**ASCC1 Activating signal cointegrator 1 complex subunit 1 in Sus scrofa**

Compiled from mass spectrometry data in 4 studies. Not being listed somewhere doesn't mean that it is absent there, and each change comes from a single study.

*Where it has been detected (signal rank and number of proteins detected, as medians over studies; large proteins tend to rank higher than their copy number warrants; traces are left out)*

• pituitary gland — #2800 of 6400 (1 study)
• pancreatic ductal organoids — #4200 of 8300 (1 study)
• pancreas — #3900 of 6500 (2 studies, 3100 to 4700)